== Homo sapiens POLDIP3 Polymerase delta-interacting protein 3 (entries 1 to 275 of 825) ==

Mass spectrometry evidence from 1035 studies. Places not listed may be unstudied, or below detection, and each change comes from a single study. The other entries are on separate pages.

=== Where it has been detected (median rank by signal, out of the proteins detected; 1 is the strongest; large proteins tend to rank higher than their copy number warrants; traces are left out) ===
* D283 Med cells — #340 of 9600 (1 study)
* Flp-In T-REx 293 cells — #380 of 8300 (1 study)
* K029A cells — #410 of 6600 (1 study)
* SNU-C5 cells (Homo sapiens with Escherichia coli) — #500 of 9100 (1 study)
* diffuse intrinsic pontine glioma cells — #270 of 2600 (1 study)
* SNU-C5 cells — #500 of 8000 (1 study)
* Hep3B2.1-7 cells — #520 of 6600 (1 study)
* MAST109 cells — #750 of 8700 (1 study)
* MD55A3 cells — #700 of 7700 (1 study)
* glioma stem cells — #690 of 7000 (3 studies, 380 to 2700)
* iPSC-derived neural cells — #750 of 8300 (1 study)
* MDA-MB-435 cells — #370 of 2000 (1 study)
* fibroblasts (Homo sapiens with Human betaherpesvirus 5) — #690 of 6900 (1 study)
* spleen — #480 of 3200 (1 study)
* KCNR cells — #810 of 8700 (1 study)
* neural stem cells — #820 of 8400 (2 studies, 780 to 860)
* iPSC-derived neuronal cells — #830 of 7600 (1 study)
* HEK293T cells (Homo sapiens with Human immunodeficiency virus 1) — #280 of 800 (1 study)
* SNU-423 cells — #800 of 6600 (1 study)
* KM12L4a cells — #740 of 5600 (1 study)
* embryonic stem cells — #830 of 7100 (6 studies, 400 to 1600)
* Mast97 cells — #920 of 8700 (1 study)
* NALM-6 cells — #900 of 8100 (1 study)
* renal proximal tubular epithelial cells — #880 of 7500 (1 study)
* embryoid bodies — #880 of 7200 (1 study)
* renal proximal tubular epithelial cells (Homo sapiens with BK polyomavirus) — #910 of 7500 (1 study)
* CD34+ hematopoietic stem/progenitor cells — #900 of 7000 (1 study)
* OMM2.3 cells — #620 of 3300 (1 study)
* PEO1 cells — #860 of 6300 (1 study)
* OV231 cells — #920 of 7200 (1 study)
* patient-derived glioblastoma cells — #700 of 4100 (1 study)
* urothelial cells (Homo sapiens with BK polyomavirus) — #950 of 7500 (1 study)
* urothelial cells — #960 of 7500 (1 study)
* TIG-3 cells — #920 of 6700 (1 study)
* T2 cells — #770 of 4700 (1 study)
* tumor — #890 of 6200 (1 study)
* naive pluripotent stem cells — #750 of 4300 (1 study)
* 1BR3-hTERT cells — #980 of 7400 (1 study)
* osteosarcoma cells — #980 of 7100 (1 study)
* SKOV3-IP1 cells — #950 of 6300 (1 study)
* 2-cell embryo — #940 of 6100 (1 study)
* Merkel cell carcinoma xenograft tumor (Homo sapiens with Mus musculus) — #1300 of 11000 (1 study)
* LS180 cells — #1300 of 11000 (1 study)
* giant cell tumor of bone cells — #1100 of 7000 (1 study)
* RH36 cells — #820 of 4300 (1 study)
* SK-MEL-28 cells — #1100 of 7000 (2 studies, 980 to 1200)
* RC-K8 cells — #1100 of 7800 (1 study)
* germinal vesicle oocytes — #990 of 6000 (1 study)
* ventricular zone — #650 of 2600 (1 study)
* Huh7 cells (Homo sapiens with SARS coronavirus) — #1000 of 6500 (1 study)
* T-REx-293 cells — #1100 of 7100 (2 studies, 1000 to 1200)
* fibroblasts (Homo sapiens with Murine respirovirus) — #1100 of 7300 (1 study)
* induced pluripotent stem cells — #1100 of 7000 (20 studies, middle half 950 to 1400)
* KYSE-270 cells — #1200 of 8300 (1 study)
* HMC3 cells — #1200 of 8100 (2 studies, 1100 to 1200)
* luminal progenitor cells — #1000 of 5800 (1 study)
* 293T cells (Homo sapiens with Severe acute respiratory syndrome coronavirus 2) — #1200 of 7600 (1 study)
* SK-MEL-239 cells — #920 of 4700 (1 study)
* HAP1 cells — #1100 of 7100 (11 studies, middle half 880 to 1600)
* AC16 cells (Homo sapiens with Severe acute respiratory syndrome coronavirus 2) — #900 of 4400 (1 study)
* Huh7 cells (Homo sapiens with MERS coronavirus) — #1100 of 6900 (1 study)
* JeKo-1 cells — #1000 of 5500 (1 study)
* cancer cell lines — #1200 of 6900 (2 studies, 680 to 1600)
* SW1990 cells — #1200 of 7000 (1 study)
* hESC-derived organoids — #1200 of 7200 (1 study)
* 1321N1 cells — #1500 of 11000 (1 study)
* trophectoderm-like cells — #1300 of 8600 (1 study)
* SK-N-BE(2) cells — #1200 of 6600 (2 studies, 860 to 1500)
* bone marrow mesenchymal stem cells — #1200 of 7100 (1 study)
* SK-OV-3 cells — #860 of 3400 (6 studies, 170 to 1700)
* KM12 cells — #1100 of 5500 (2 studies, 970 to 1200)
* AML blasts — #1100 of 5800 (2 studies, 1000 to 1200)
* LUHMES cells — #1000 of 4700 (2 studies, 910 to 1100)
* KBM-7 cells — #1300 of 7500 (1 study)
* HEK293T cells (Homo sapiens with Human immunodeficiency virus 2) — #420 of 820 (1 study)
* COR-L24 cells — #1400 of 8500 (1 study)
* RD cells — #1300 of 7700 (2 studies, 930 to 1700)
* neuroblastoma cells — #780 of 2700 (2 studies, 720 to 850)
* SK-N-BE(2) cells (Homo sapiens with Human alphaherpesvirus 3) — #1100 of 5600 (1 study)
* HCCLM3 cells — #1200 of 5800 (1 study)
* WM239A cells — #1300 of 7200 (1 study)
* gastric cancer cell lines — #1300 of 7500 (1 study)
* neural progenitor cells — #1200 of 6500 (4 studies, 560 to 1400)
* OPM-2 cells — #1400 of 8100 (1 study)
* HSC-6 cells — #870 of 3200 (1 study)
* cortical plate — #780 of 2600 (1 study)
* iPSC-derived cardiac cells — #1300 of 6800 (1 study)
* WaGa cells (Homo sapiens with Merkel cell polyomavirus) — #1000 of 4200 (1 study)
* RKO cells — #1200 of 5600 (8 studies, middle half 1000 to 1300)
* MOLT-4 cells — #1200 of 5600 (2 studies, 880 to 1400)
* skin tumor — #1300 of 6500 (1 study)
* lung microvascular endothelial cells — #1100 of 4600 (1 study)
* peripheral blood leukemia cells — #1200 of 5600 (3 studies, 1100 to 1300)
* BT-20 cells — #1400 of 8100 (1 study)
* SUIT-2.028 cells — #650 of 1700 (1 study)
* neurons — #1200 of 5800 (1 study)
* SF188 cells — #840 of 2800 (1 study)
* PSN1 cells — #1500 of 8900 (1 study)
* SCC13 cells — #1100 of 4400 (1 study)
* NCI-H660 cells — #1600 of 9500 (1 study)
* double-positive cells — #1200 of 5800 (1 study)
* Ewing sarcoma cells — #1400 of 7300 (1 study)
* peripheral blood AML blasts — #1200 of 5500 (1 study)
* HEK293 cells — #1300 of 6000 (47 studies, middle half 1100 to 1600)
* vertebra bone marrow — #1200 of 5400 (1 study)
* SET-2 cells — #1300 of 5900 (1 study)
* MV4-11 cells — #1300 of 6300 (6 studies, 1100 to 2300)
* iPSC-derived neurons — #1400 of 6800 (6 studies, 560 to 2900)
* CD4+ T cells — #1200 of 5200 (4 studies, 580 to 1400)
* ML-2 cells — #1300 of 5800 (1 study)
* Kasumi-1 cells — #1100 of 4500 (3 studies, 550 to 2400)
* medulloblastoma tumor — #1500 of 8300 (1 study)
* HFFF-TERT fibroblasts (Homo sapiens with Human betaherpesvirus 5) — #1400 of 7000 (2 studies, 1300 to 1500)
* HPB-ALL cells — #950 of 3200 (1 study)
* OCI-AML2 cells — #1200 of 5200 (2 studies, 1100 to 1400)
* H9 embryonic stem cells — #1100 of 4600 (1 study)
* IGROV1 cells — #1200 of 5200 (1 study)
* SK-MEL-2 cells — #1400 of 6600 (1 study)
* HEK293T cells — #1200 of 5300 (44 studies, middle half 880 to 1500)
* QBI-293 cells — #1400 of 7000 (1 study)
* A2780 cells — #1300 of 6100 (4 studies, 830 to 2200)
* SU.86.86 cells — #1500 of 7900 (1 study)
* ARPE-19 cells — #1600 of 8300 (1 study)
* SW480 and SW620 cells — #1000 of 3700 (1 study)
* medulloblastoma — #1500 of 7700 (2 studies, 1500 to 1600)
* LP-1 cells — #1600 of 8100 (1 study)
* Huh7 cells (Homo sapiens with Severe acute respiratory syndrome coronavirus 2) — #1300 of 5900 (2 studies, 1300 to 1400)
* KG-1 cells — #1400 of 6000 (1 study)
* EGI-1 cells — #1300 of 5800 (1 study)
* RD cells (Homo sapiens with Enterovirus A71) — #890 of 2600 (1 study)
* 451Lu cells — #1100 of 4000 (1 study)
* OCI-AML5 cells — #1400 of 5900 (1 study)
* LNCaP-abl cells — #760 of 1900 (1 study)
* OVCAR-3 cells — #1600 of 8700 (2 studies, 1500 to 1800)
* Calu-3 cells (Homo sapiens with Severe acute respiratory syndrome coronavirus 2) — #1500 of 7400 (4 studies, 1200 to 2500)
* fibroblasts — #1500 of 7000 (4 studies, 1100 to 2600)
* cultured breast cell line — #1500 of 6900 (1 study)
* LM2 cells — #1500 of 7400 (1 study)
* glioblastoma stem cells — #970 of 2900 (2 studies, 940 to 1000)
* kidney tubules — #1300 of 5000 (1 study)
* pancreatic cancer cell lines — #1100 of 3500 (1 study)
* HUVEC-CS cells — #1400 of 5900 (1 study)
* LGG275 astrocytoma cells — #1300 of 5300 (1 study)
* brainstem organoids — #1000 of 3000 (1 study)
* pancreatic neuroendocrine neoplasm — #1500 of 7000 (1 study)
* low-grade serous ovarian carcinoma cell lines — #1300 of 5500 (1 study)
* T24 cells — #1400 of 5700 (3 studies, 920 to 1600)
* ChiPS4 cells — #1100 of 3900 (1 study)
* A549-hACE2 cells (Homo sapiens with Severe acute respiratory syndrome coronavirus 2) — #1500 of 6700 (1 study)
* hTERT RPE-1 cells — #1500 of 7100 (3 studies, 1500 to 1900)
* acute myeloid leukemia cells — #1200 of 4300 (1 study)
* A549-hACE2 cells — #1500 of 6700 (1 study)
* THP-1 cells — #1300 of 5000 (16 studies, middle half 1100 to 1600)
* SEM cells — #1700 of 8100 (1 study)
* bladder cancer cell lines — #1300 of 4900 (1 study)
* stem cell-derived cerebral organoids — #1400 of 5600 (1 study)
* Jurkat cells — #1400 of 5600 (19 studies, middle half 1100 to 1700)
* 22Rv1 cells — #1300 of 5100 (7 studies, 820 to 2700)
* HepG2 cells — #1500 of 6000 (20 studies, middle half 1300 to 1900)
* GSC456 glioblastoma stem cells — #1600 of 7000 (1 study)
* osteoblasts — #1600 of 7100 (1 study)
* HEK293 Flp-In cells — #1700 of 8400 (1 study)
* Huh7 cells — #1600 of 7200 (11 studies, middle half 1400 to 1900)
* PeTa cells — #1100 of 3700 (1 study)
* HEL92.1.7 cells — #1400 of 5800 (1 study)
* U937 cells — #1400 of 5400 (6 studies, 880 to 1800)
* 1411H cells — #860 of 2100 (1 study)
* IMR-32 cells — #1100 of 3200 (1 study)
* MEL202 R625G-DEG cells — #1700 of 7900 (1 study)
* iPSC-derived cardiomyocytes — #1500 of 6100 (6 studies, 960 to 3600)
* MDA-MB-468 cells — #1500 of 6200 (4 studies, 1200 to 1900)
* breast — #1500 of 5900 (1 study)
* blastocyst — #1400 of 5800 (1 study)
* pluripotent stem cells — #1400 of 5600 (1 study)
* MOLM-13 cells — #1700 of 7600 (2 studies, 1600 to 1700)
* leukemic stem/progenitor cells — #1700 of 7800 (1 study)
* HSMM-C3 cells — #1200 of 4100 (1 study)
* PL-21 cells — #1500 of 5700 (1 study)
* fibroblasts (Homo sapiens with human cytomegalovirus) — #1600 of 6600 (1 study)
* NCM460 cells — #710 of 1300 (1 study)
* cultured cancer cells — #1800 of 8300 (1 study)
* peripheral blood leukocytes — #1200 of 4100 (1 study)
* JHOC-5 cells — #1600 of 6900 (2 studies, 1300 to 1900)
* Flp-In 293 cells — #1700 of 7700 (1 study)
* CD34+ bone marrow cells — #1200 of 4100 (1 study)
* NB1 cells — #1800 of 8300 (2 studies, 1600 to 2000)
* Expi293F cells — #1100 of 3400 (1 study)
* PLB-985 cells — #1500 of 5900 (1 study)
* kidney organoids — #1200 of 3800 (2 studies, 1100 to 1400)
* CD8+ CAR-T cells — #1600 of 6400 (1 study)
* HCT116 cells — #1400 of 5300 (33 studies, middle half 1100 to 1700)
* ovarian clear cell carcinoma cells — #1500 of 6100 (1 study)
* MKL-1 cells (Homo sapiens with Merkel cell polyomavirus) — #1200 of 3900 (1 study)
* mammary xenograft tumor (Homo sapiens with Mus musculus) — #1800 of 8100 (1 study)
* melanoma tumor — #1000 of 2700 (1 study)
* A549 cells (Homo sapiens with Simian adenovirus Y25 with Severe acute respiratory syndrome coronavirus 2) — #1600 of 6400 (1 study)
* AC16 cells — #1600 of 6500 (2 studies, 1400 to 1800)
* SaOS-2 cells — #1700 of 7000 (1 study)
* regulatory T cells — #1100 of 3100 (1 study)
* KG-1a cells — #1500 of 6000 (1 study)
* SK-N-BE(2)-C cells — #1400 of 4700 (1 study)
* Caco-2 cells — #1400 of 5200 (5 studies, 1400 to 3300)
* SUM159PT cells — #1500 of 5600 (6 studies, 710 to 2200)
* iPSC-derived macrophages — #1700 of 7200 (2 studies, 1300 to 2100)
* VCaP cells — #1600 of 6300 (2 studies, 1400 to 1800)
* frontal lobe — #1100 of 3000 (1 study)
* Ishikawa cells — #1500 of 5400 (2 studies, 620 to 2300)
* EOL-1 cells — #1500 of 5900 (1 study)
* AML cells — #1500 of 5800 (4 studies, 1100 to 2800)
* T-ALL cells — #1400 of 4800 (2 studies, 1100 to 1700)
* iPSC-derived podocytes — #1200 of 3400 (1 study)
* naive T cells — #1500 of 5400 (1 study)
* 293T cells — #1500 of 5400 (2 studies, 1200 to 1800)
* Caco-2 cells (Homo sapiens with Severe acute respiratory syndrome coronavirus 2) — #1400 of 5100 (4 studies, 1300 to 1700)
* naive B cells — #1200 of 3300 (2 studies, 1100 to 1200)
* testis — #1500 of 5700 (1 study)
* SUP-T1 cells — #1100 of 2700 (2 studies)
* differentiated neurons — #1200 of 3200 (1 study)
* TEX cells — #1700 of 6800 (1 study)
* N/TERT-1 keratinocytes — #1700 of 6900 (1 study)
* A549-ACE2 cells (Homo sapiens with Severe acute respiratory syndrome coronavirus 2) — #1600 of 5700 (3 studies, 1100 to 3400)
* A549-ACE2 cells — #1600 of 5700 (3 studies, 1200 to 3400)
* U2OS cells — #1500 of 5000 (19 studies, middle half 1100 to 2000)
* tonsil — #1500 of 5000 (1 study)
* HK-2 cells (Homo sapiens with Severe acute respiratory syndrome coronavirus 2) — #1400 of 4300 (1 study)
* Calu-3 cells — #1800 of 7400 (2 studies, 1200 to 2500)
* SW620 cells — #1700 of 6500 (5 studies, 1300 to 2200)
* OV81.2 cells — #1800 of 7200 (1 study)
* SW1710 cells — #1100 of 2500 (1 study)
* granulosa cells — #1600 of 5700 (1 study)
* CD4+CCR6+ T cells — #1500 of 5000 (1 study)
* iPS cells — #1200 of 3400 (5 studies, 990 to 1900)
* CCRF-CEM cells — #1300 of 3600 (1 study)
* BEAS-2B cells — #1500 of 5100 (2 studies, 1400 to 1600)
* OCI-AML3 cells — #1400 of 4300 (3 studies, 1100 to 1700)
* HSB-2 cells — #1200 of 3300 (1 study)
* CuFi-5 cells — #1300 of 3700 (1 study)
* HT-29 cells — #1900 of 7500 (5 studies, 1400 to 2300)
* prostate cancer cells — #2000 of 8400 (2 studies, 1600 to 2300)
* dermal fibroblasts — #1600 of 5900 (5 studies, 1600 to 3200)
* SIG-M5 cells — #1600 of 5800 (1 study)
* HaCaT cells (Homo sapiens with Human alphaherpesvirus 1) — #1600 of 5800 (1 study)
* neuroepithelial stem cells — #1200 of 3200 (1 study)
* Mono-Mac-6 cells — #1700 of 6000 (1 study)
* UT-7 cells — #1700 of 5900 (1 study)
* SNU-387 cells — #1700 of 6300 (2 studies, 1500 to 1900)
* RS4;11 cells — #1700 of 5800 (1 study)
* HD-MB03 cells — #1400 of 4300 (2 studies, 1200 to 1700)
* conventional CD4+ T cells — #1200 of 3000 (1 study)
* HaCaT cells — #1700 of 5800 (5 studies, 1300 to 1700)
* thymus — #1200 of 3100 (1 study)
* urothelial tumoroids — #1400 of 3800 (1 study)
* foreskin fibroblasts — #1900 of 7200 (1 study)
* ME-1 cells — #1700 of 5800 (1 study)
* astrocytes — #1100 of 2400 (1 study)
* adrenal gland — #1800 of 6900 (2 studies, 1700 to 1900)
* BE(2)-C cells — #1600 of 5400 (2 studies, 1600 to 1700)
* breast cell lines — #1100 of 2300 (1 study)
* OCI-Ly1 cells — #2000 of 7900 (1 study)
* H441 cells — #1900 of 7600 (3 studies, 1000 to 2700)
* cortical organoids — #1600 of 4900 (4 studies, 1400 to 1700)
* U1 cells (Homo sapiens with Human immunodeficiency virus 1) — #1800 of 6400 (1 study)
* SKM-1 cells — #1700 of 6000 (1 study)
* pluripotent stem cell-derived neurons — #1400 of 4100 (1 study)
* A1847 cells — #1500 of 4400 (1 study)
* HEK293A cells — #1500 of 4400 (1 study)
* B cells — #1200 of 2900 (3 studies, 540 to 1600)
* SW480 cells — #1800 of 6700 (8 studies, middle half 1400 to 2100)
* A431 cells — #2000 of 7900 (3 studies, 1200 to 2100)
* articular chondrocytes — #1900 of 7200 (1 study)
* LNCaP AI cells — #1900 of 6700 (1 study)
* chronic lymphocytic leukemia cells — #1400 of 3600 (2 studies)
* RPMI-8226 cells — #1800 of 6200 (2 studies, 1500 to 2100)
* mature monocyte-derived dendritic cells — #1400 of 3800 (1 study)
* iPSC-derived astrocytes — #1900 of 6800 (4 studies, 1300 to 3900)